## IL10RB Interleukin-10 receptor subunit beta, Homo sapiens

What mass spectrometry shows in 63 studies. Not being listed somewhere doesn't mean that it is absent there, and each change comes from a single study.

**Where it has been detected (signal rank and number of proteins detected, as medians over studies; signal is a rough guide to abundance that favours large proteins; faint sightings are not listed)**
urine	rank 490 of 1500 (7 studies, 250 to 980)
IMR-90 cells	rank 3200 of 7500 (1 study)
Kasumi-1 cells	rank 2800 of 4500 (1 study)
monocyte-derived macrophages	rank 3700 of 6300 (2 studies, 3600 to 3800)
iPSC-derived macrophages	rank 4500 of 9100 (1 study)
PC-3 cells	rank 4600 of 9000 (1 study)
RC-K8 cells	rank 4300 of 7800 (1 study)
MelJuSo cells	rank 4000 of 6700 (1 study)
A549 cells	rank 4200 of 7200 (2 studies, 3100 to 5300)
OVCAR-3 cells	rank 4500 of 7300 (1 study)
COR-L24 cells	rank 4800 of 8500 (1 study)
Huh7 cells	rank 4600 of 7400 (1 study)
NCI-H660 cells	rank 5300 of 9500 (1 study)
Flp-In 293 cells	rank 4800 of 7700 (1 study)
Ewing sarcoma cells	rank 4900 of 7300 (1 study)
colon organoids	rank 5000 of 7500 (1 study)
CD4+ T cells	rank 5300 of 7700 (1 study)
1321N1 cells	rank 6900 of 11000 (1 study)
MDA-MB-231 cells	rank 6500 of 9400 (1 study)
MDA-MB-468 cells	rank 7500 of 11000 (1 study)

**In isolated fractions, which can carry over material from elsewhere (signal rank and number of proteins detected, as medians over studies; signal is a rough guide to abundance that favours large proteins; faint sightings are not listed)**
BJAB cells, cell surface	rank 140 of 940 (1 study)
THP-1 cells, cell surface	rank 110 of 540 (1 study)
HaCaT cells, cell surface	rank 180 of 1100 (1 study)
MIA PaCa-2 cells, cell surface	rank 290 of 1300 (1 study)
REH cells, cell surface	rank 490 of 2300 (1 study)
SEM cells, cell surface	rank 570 of 2400 (1 study)
MM.1S cells, cell surface	rank 690 of 2900 (1 study)
KOPN-8 cells, cell surface	rank 620 of 2100 (1 study)
TOM-1 cells, cell surface	rank 660 of 2300 (1 study)
BEL-1 cells, cell surface	rank 670 of 2300 (1 study)
EBV B lymphoblastoid cells, cell surface	rank 810 of 2700 (1 study)
plasma cells, cell surface	rank 1000 of 3500 (1 study)

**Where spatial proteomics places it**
plasma membrane	SGBS preadipocytes, THP-1 cells

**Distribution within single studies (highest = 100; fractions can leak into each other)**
BT-549 cells 100, MDA-MB-468 cells 61, HCC1937 cells 58, MDA-MB-231 cells 44, down to HCC2157 cells 29
REH cells cell surface 100, SEM cells cell surface 84, TOM-1 cells cell surface 78, KOPN-8 cells cell surface 62, down to RS4;11 cells cell surface 8
COG-LL-356h cells 100, CCRF-SB cells 89, KOPN-8 cells 83, COG-LL-317 cells 76, down to A3 cells 21
fractions of MDA-MB-231 cells: small extracellular vesicles 100, blebbisomes 91, large extracellular vesicles 53, motile vesicles 44

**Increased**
cultured human cells (FamB set); Torin plus ATR inhibitor vs Torin alone: 2.3× (n=4)
human HEK293T cells; chronic heat stress 39 °C for 4 days vs 37 °C, wild type: 2× (n=3)
extracellular vesicles from human HEK-293T cells; TSPAN2 overexpression vs CD63 overexpression: 1.6× (n=3)
human Huh7 hepatoma cells; 1 mM FAC vs untreated: 1.5× (n=4)
human Huh7 hepatoma cells; 10 mM FAC vs untreated: 2.7× (n=4)
human Huh7 hepatoma cells; 1 mM FAC with copper vs untreated: 1.7× (n=4)
human Huh7 hepatoma cells; 10 mM FAC with copper vs untreated: 2.5× (n=4)
lysosomes isolated by Lyso-IP from human K562 CRISPRi cells (total lysosomal extract); MYLIP knockdown vs non-targeting control: 1.8× (n=3)
lysosomes isolated by Lyso-IP from human K562 CRISPRi cells (total lysosomal extract); ATP6V1E1 knockdown vs non-targeting control: 3.8× (n=3)
human LX2 hepatic stellate cells; A-83-01 vs no inhibitor, both with TGFb: 1.8× (n=3)
human MDA-MB-231 breast cancer cells; palbociclib (7 days) vs DMSO, in serum-containing medium: 2.1× (n=2)
human PANC-1 pancreatic cancer cells; RMC-7977 (168 h) vs DMSO: quantified only in RASi 168 h (n=3)
human PaTu-8902 pancreatic cancer cells; 5 uM brequinar (24 h) vs DMSO: 1.4× (n=3)
human ReNcell neural stem cells differentiated into neurons; day 8 vs day 0 of neuronal induction, 3D culture: 1.6× (n=2)
human ReNcell neural stem cells differentiated into neurons; day 18 vs day 0 of neuronal induction, 3D culture: 2× (n=2)
in vitro differentiated human SGBS adipocytes; 10 µM TBBPA vs DMSO (8 days): 2.1× (n=4)
in vitro differentiated human SGBS adipocytes; 10 µM TCBPA vs DMSO (8 days): 1.6× (n=4)
human TOV-112D ovarian cancer cells treated with transfection reagent; tRNALeu(TAA) transfection vs no tRNA, both with 100 nM camptothecin: 1.5× (n=3)

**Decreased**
primary B cells isolated from human peripheral blood and cultured; EBV infection (2 days) vs uninfected: 1.7× (n=3)
FACS-sorted erythroid cells from in vitro differentiation of human CD34+ hematopoietic stem and progenitor cells; polychromatophilic stage vs late basophilic stage: 1.7× (n=4)
human HEK cells with inducible His-tagged SPG7; doxycycline-induced SPG7 E409Q vs uninduced (DMSO): 3.6× (n=5)
human HFFF-TERT fibroblasts, cell-surface glycoprotein enrichment; vaccinia virus infection (18 h) vs mock: 2.2× (n=2)
human HMC3 microglial cells; Torin2 (24 h) vs DMSO: 1.9× (n=3)
human induced pluripotent stem cells 201B7 vs human dermal fibroblasts HDF1388 in culture; iPSC 201B7 vs parental dermal fibroblasts: 2.2× (n=3)
urine of adult people; CKD stage 5 vs healthy controls: 24× (n=6)
urine of adult people; CKD stage 5 vs CKD stage 1: 16× (n=9)

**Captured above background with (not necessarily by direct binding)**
streptavidin pull-downs of surface proximity-biotinylated proteins from human BLM melanoma cells; anti-PD-L1 proximity biotinylation pull-down vs IgG1 isotype control: 4.3× (n=3)
cell surface of human 293T cells; biotinylated glycoproteins vs non-biotinylated background, parental cells: quantified only in PAR surface (n=4)
streptavidin pull-downs of biotinylated proteins from human MRC-5/hTERT lung fibroblasts expressing TurboID fusions; TYK2-TurboID vs TurboID-GFP-NES, both with IFN-α2 for 20 min: quantified only in TYK2 20 min (n=3)

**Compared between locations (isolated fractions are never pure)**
extracellular vesicles from human MDA-MB-231 breast cancer cells; MoVes vs small EVs: 2.2× lower (n=3)
Homo sapiens cell surface; RS4;11 B-ALL cells vs EBV B lymphoblastoid cells: 3.9× lower (n=3)

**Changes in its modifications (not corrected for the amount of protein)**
S261 phosphorylation (Q08334): human BL-2 Burkitt lymphoma cells; 30 min anti-IgM stimulation vs unstimulated, both with DMSO solvent: 1.6× higher (n=2)
S261 phosphorylation (Q08334): human OVCAR5 ovarian cancer cells; cisplatin for 24 h vs untreated, V5-CT45 cells: 1.8× lower (n=4)
S261 phosphorylation (Q08334): human skin-derived mast cells cultured from skin; SCF (8 min) vs untreated: quantified only in SCF 8 min (n=3)
S261 phosphorylation (Q08334): human skin-derived mast cells cultured from foreskin tissue; SCF (8 min) vs untreated: quantified only in SCF 8 min (n=3)
S304 phosphorylation (Q08334): human PANC-1 pancreatic carcinoma cells; vvDD-IL2 vaccinia virus infection vs mock: 1.4× higher (n=4)